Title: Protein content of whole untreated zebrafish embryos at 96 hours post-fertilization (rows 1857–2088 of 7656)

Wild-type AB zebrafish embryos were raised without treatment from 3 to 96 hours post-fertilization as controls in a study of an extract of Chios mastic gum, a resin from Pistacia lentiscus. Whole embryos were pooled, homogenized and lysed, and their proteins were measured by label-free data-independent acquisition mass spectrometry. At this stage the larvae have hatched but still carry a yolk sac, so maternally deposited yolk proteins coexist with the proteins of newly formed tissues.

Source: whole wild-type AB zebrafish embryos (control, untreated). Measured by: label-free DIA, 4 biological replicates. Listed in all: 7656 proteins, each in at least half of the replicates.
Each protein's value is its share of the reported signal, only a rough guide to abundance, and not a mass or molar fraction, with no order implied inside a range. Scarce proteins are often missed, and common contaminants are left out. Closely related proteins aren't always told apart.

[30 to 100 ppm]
ATP-binding cassette sub-family F member 2 (abcf2)
Aggrecan a (acana)
Medium-chain acyl-CoA ligase ACSF2, mitochondrial (acsf2)
Actin-related protein 2-A (actr2a)
Adducin 3 (gamma) a (add3)
AHA1, activator of heat shock protein ATPase homolog 1, like (ahsa1l)
Lysine-specific histone demethylase (aof2)
Rho GTPase-activating protein 17 isoform X1 (arhgap17b)
Rho guanine nucleotide exchange factor 1 isoform X1 (arhgef1b)
ADP-ribosylation factor-like protein 6-interacting protein 4 (arl6ip4)
Arrestin 3, retinal (X-arrestin) (arr3)
Tyrosine-protein kinase BAZ1B (baz1b)
Protein BUD31 homolog (bud31)
Vacuolar protein sorting-associated protein 35 (bZ34G2.3)
Pre-mRNA-processing factor 6 (c20orf14)
Glutamate--cysteine ligase (cb1049)
Collagen type IX alpha I precursor (cb339)
procollagen-lysine 5-dioxygenase (cb479)
Cell division control protein 42 homolog (cdc42a)
Cadherin-2 (cdh2)
Cell division protein kinase 11 isoform X1 (cdk11b)
CUGBP Elav-like family member 4 (celf4)
LUC7 domain-containing protein (CH73-131E21.2)
Charged multivesicular body protein 2a (chmp2a)
Collagen alpha-2(V) chain precursor (col5a2a)
Collagen alpha-1(VII) chain isoform X1 (col7a1)
COP9 signalosome complex subunit 2 (cops2)
Cellular retinaldehyde-binding protein b (CRALBPb)
Casein kinase I isoform delta-B (csnk1db/csnk1da)
Catenin delta-2 isoform X1 (ctnnd2b)
Cullin-2 (cul2)
Drebrin-like b (dbnl)
Density-regulated protein (denr)
Dehydrogenase/reductase SDR family member 7C-A (dhrs7ca)
Inter-alpha-trypsin inhibitor heavy chain 2 (DKEY-235I4.1)
DnaJ homolog subfamily C member 2 (dnajc2)
DnaJ (Hsp40) homolog, subfamily C, member 3 (dnajc3)
Dynamin-1-like protein (dnm1l)
Dihydropyrimidine dehydrogenase [NADP(+)] (dpyd)
Dynein light chain (dynll1)
GDP-mannose 4,6-dehydratase (dZ84G17.1)
EH domain-containing protein 1 (ehd1)
Eukaryotic translation initiation factor 1 (eif1b)
Eukaryotic translation initiation factor 3 subunit K (eif3k)
Eukaryotic translation initiation factor 4E-1A (eif4ea)
Eukaryotic translation initiation factor 5B (eif5b)
ER membrane protein complex subunit 1 (emc1)
phosphopyruvate hydratase (eno3)
Protein 4.1 (epb41a)
Erlin-1 (erlin1)
High mobility group nucleosomal-binding domain 3 (fa04b03)
Fatty-acid amide hydrolase 2-B (faah2b)
High mobility group nucleosome-binding domain 6 (fb06f03)
Eukaryotic translation initiation factor 5 (fb37c12)
Cystathionine gamma-lyase (fb58d08)
Fgg protein (fb60h05)
Novel protein (fb62c07)
5'-nucleotidase domain-containing 2 (fb83e03)
dolichyl-diphosphooligosaccharide--protein glycotransferase (fc14a12)
Heme oxygenase (fc27c04)
Pre-rRNA-processing protein TSR1 homolog isoform X1 (fc52b09)
Ubiquitin fusion degradation 1-like (fc55f04)
Transcription initiation factor IIF subunit alpha (fd13c08)
RNA-binding motif protein 25b (fi03e10)
Double-stranded RNA-binding protein Staufen homolog 1 (fi67e05)
Peptidase D (fj78g11)
Fibronectin (Fn)
Formimidoyltransferase-cyclodeaminase (ftcd)
RNA-binding protein FXR1 (fxr1)
Galactocerebrosidase (galc)
H/ACA ribonucleoprotein complex subunit 1 (gar1)
glutamine--fructose-6-phosphate transaminase (isomerizing) (gfpt2)
glutaminase (glsl)
Glycerate kinase (glyctk)
Cytokine-like nuclear factor N-PAC (glyr1)
Transporter (glyt1)
Mannose-1-phosphate guanylyltransferase catalytic subunit beta (gmppb)
Glutathione peroxidase (gpx4a)
Hao1 protein (hao1)
Embryonic globin beta e2 (hbbe2)
Protein HIRA (hira)
Heterogeneous nuclear ribonucleoprotein A1 isoform X1 (hnrnpa1a)
Very-long-chain 3-oxoacyl-CoA reductase-B (hsd17b12b)
Replication protein A 32 kDa subunit (ik:tdsubc_2g1)
non-specific serine/threonine protein kinase (im:5916170)
DNA ligase (im:7139055)
FAS-associated factor 2 (im:7148063)
Inosine triphosphate pyrophosphatase (itpa)
KIAA0007-like protein (kiaa0007l)
Kelch-like family member 43 (klhl43)
leucine--tRNA ligase (larsb)
Microtubule-associated protein (LOC100001114)
Transportin-2 (LOC100005536)
Coronin (LOC100537938)
Pregnancy zone protein-like (LOC103909927)
Heat shock cognate 70-kd protein, like (LOC560210)
U6 snRNA-associated Sm-like protein LSm6 isoform X1 (lsm6)
Lumican (Lum)
Microtubule-associated protein (map2)
Dual specificity mitogen-activated protein kinase kinase 2 (map2k2)
Dual specificity mitogen-activated protein kinase kinase 6 (map2k6)
TRAF2 and NCK interacting kinase a isoform X1 (map4k4)
Microtubule-associated protein RP/EB family member 2 (mapre2)
Protein MEMO1 (memo1)
Malectin (mlec)
NAD(P)H-hydrate epimerase (naxe)
Cytoplasmic protein (Nck2)
Ubiquitin-like protein NEDD8 (nedd8)
Neurofilament, light polypeptide (nefl)
Nucleophosmin/nucleoplasmin, 2b (npm2)
Cytochrome c oxidase subunit (ns:zf-e250)
5'-nucleotidase, cytosolic IB b (nt5c1bb)
Cytosolic purine 5'-nucleotidase isoform X1 (nt5c2a)
Nuclear pore complex protein Nup214 (nup214)
OCIA domain-containing protein 1 (ociad1)
Osteoclast-stimulating factor 1 (ostf1)
P2X purinoceptor 4a (p2rx4a)
Protein kinase C and casein kinase substrate in neurons protein 3 isoform X1 (pacsin3)
Palladin isoform X1 (palld)
Papilin isoform X1 (paplna)
Phosphatidylethanolamine binding protein (pbp)
Pre-B-cell leukemia transcription factor 3 isoform X1 (pbx3b)
4a-hydroxytetrahydrobiopterin dehydratase (pcbd)
Presequence protease, mitochondrial (pitrm1)
1-phosphatidylinositol 4,5-bisphosphate phosphodiesterase (Plcbeta3)
Protein phosphatase 1A, magnesium dependent, alpha isoform X1 (ppm1bb)
Serine/threonine-protein phosphatase (ppp1cc)
Protein phosphatase 1 regulatory subunit 7 (ppp1r7)
Serine/threonine-protein phosphatase 6 regulatory subunit 3 isoform X1 (ppp6r3)
cAMP-dependent protein kinase type I-alpha regulatory subunit (prkar1aa)
Lipocalin-type prostaglandin D synthase-like protein (ptgds)
Prostaglandin E synthase 2 (ptges2)
Prostaglandin E synthase 3 (ptges3)
Prothymosin alpha-A (ptmaa)
Pyrroline-5-carboxylate reductase (pycr1b)
RAB5A, member RAS oncogene family like (rab5al)
Arginine--tRNA ligase, cytoplasmic (rars)
RAS p21 protein activator (GTPase-activating protein) 1a (rasa1a)
Cellular retinol-binding protein type 1 (rbp1)
Replication factor C subunit 2 (rfc2)
RuvB-like 1 (ruvbl1)
Retinal homeobox protein Rx1 (rx1)
Tmed9 protein (sb:cb294)
Secretory carrier-associated membrane protein (scamp3)
Protein transport protein Sec31A (sec31a)
Protein transport protein Sec31A isoform X1 (sec31b)
Serpin peptidase inhibitor, clade B (Ovalbumin), member 1, like 3 isoform X1 (serpinb1l3)
Collapsin response mediator protein 5.2 (si:ch211-152c2.6)
Si:ch211-198a12.6 (si:ch211-198a12.6)
Zinc finger protein 638 isoform X2 (si:ch211-212k18.4)
Si:ch211-276i12.9 (si:ch211-276i12.9)
UAP56-interacting factor (si:dkey-17o15.2)
Collagen type XXVIII alpha 1 a precursor (si:dkey-211m23.2)
Keratin, type II cytoskeletal 8 isoform X1 (si:dkey-222f2.1)
Nucleolar transcription factor 1 (si:dz180g5.3)
Solute carrier family 27 (Fatty acid transporter), member 2 (slc27a2)
Large neutral amino acids transporter small subunit 2 (slc7a8a)
Serine/threonine-protein phosphatase 4 regulatory subunit 3 (smek1)
N-lysine methyltransferase SMYD2-B (smyd2b)
Synuclein, gamma b (Breast cancer-specific protein 1) isoform X1 (sncgb)
Sperm-associated antigen 7 homolog (spag7)
Spectrin beta chain (sptb)
RNA polymerase II subunit A C-terminal domain phosphatase SSU72 (ssu72)
Slow-specific troponin C (stnnc)
Sulfotransferase 6B1 (sult6b1)
TAR DNA-binding protein 43 (tardbpl)
Testis-expressed protein 30 isoform X1 (tex30)
Serine-rich adhesin for platelets-like isoform X1 (tnxba)
Tartrate-resistant acid phosphatase type 5 (TRAP)
Triadin (trdn)
Beta-taxilin isoform X2 (txlnba)
Ubiquitin-conjugating enzyme E2N-like (ube2n)
Ataxin-1 ubiquitin-like interacting protein (ubin)
Ubiquitin-conjugating enzyme E2 variant 3 (uevld)
Ubiquitin carboxyl-terminal hydrolase 13 (usp13)
ADP-ribosylation factor (wu:fb33e02)
D-amino-acid oxidase, tandem duplicate 1 (wu:fb55b11)
NAD(P)H dehydrogenase [quinone] 1 isoform 1 (wu:fb63c10)
High mobility group AT-hook 2 (wu:fc27f12)
Amidophosphoribosyltransferase (wu:fc28b09)
Cleavage and polyadenylation specificity factor 3 (wu:fc32f10)
3'-phosphoadenosine 5'-phosphosulfate synthase 1 (wu:fc43e12)
tRNA (cytosine(34)-C(5))-methyltransferase (wu:fc65a08)
RNA helicase (wu:fi39b12)
Glyoxalase domain containing 4 (wu:fj45g03)
Ras-related protein Rab-14 (wu:fj47f07)
Transport and Golgi organization protein 2 homolog isoform X1 (wu:fj48d05)
Ribosome biogenesis regulatory protein (wu:fj66c04)
5'-3' exoribonuclease 1 (wu:fk92c07)
Xin actin-binding repeat-containing 2a (xirp2a)
Ubiquitin thioesterase OTU1 (yod1)
YTH domain-containing family protein 2 (ythdf2)
Zinc finger CCCH domain-containing protein 7B (zc3h7b)
Mitogen-activated protein kinase (zERK2)
Bromodomain adjacent to zinc finger domain protein 2A (zgc:101601)
Receptor expression-enhancing protein (zgc:101744)
Aminomethyltransferase (zgc:103483)
Cellular retinoic acid binding protein type II (zgc:110496)
Cytochrome P450 precursor (zgc:110692)
NADH dehydrogenase [ubiquinone] iron-sulfur protein 5 (zgc:111955)
Zgc:112161 (zgc:112161)
Glutathione peroxidase (zgc:112293)
39S ribosomal protein L48, mitochondrial (zgc:112943)
Protein phosphatase 1, regulatory subunit 13-like (zgc:113058)
Translin (zgc:123170)
Synaptophysin b (zgc:136469)
DNA polymerase (zgc:152688)
Ubiquinol-cytochrome c reductase complex assembly factor 1 (zgc:153206)
GTP-binding protein Rheb-like (zgc:153231)
Myosin light chain alkali, smooth-muscle isoform isoform X4 (zgc:153867)
Desmin (zgc:154009)
Iduronate 2-sulfatase precursor (zgc:158245)
28S ribosomal protein S2, mitochondrial (zgc:158760)
39S ribosomal protein L37, mitochondrial (zgc:162947)
U2-associated SR140 protein-like (zgc:163098)
39S ribosomal protein L45, mitochondrial isoform 1 (zgc:56480)
Abhydrolase domain-containing 14B (zgc:64031)
Adenine phosphoribosyltransferase (zgc:65965)
Importin-9 (zgc:66429)
Hsc70-interacting protein (zgc:73267)
Thyroid hormone receptor-associated protein 3 isoform X1 (zgc:85716)
Erythrocyte membrane protein band 4.1-like 3b (zgc:85963)
Reticulocalbin 3, EF-hand calcium binding domain (zgc:86646)
Translation initiation factor eIF-2B subunit alpha (zgc:86660)
Troponin I type 2B (skeletal, fast), Tandem duplicate 2 (zgc:92191)
Proteasome subunit beta (zgc:92282)
VAMP (Vesicle-associated membrane protein)-associated protein A, like (zgc:92788)
DNA-directed RNA polymerases I, II, and III subunit RPABC2 (zgc:92790)
ADP-ribosylation factor-like 1 (zgc:92883)
Zinc finger and BTB domain-containing 11 (ZNF-U69274)
Zinc finger protein 318 (znf318)
Zinc finger protein 576, tandem duplicate 2 isoform X1 (znf576.2)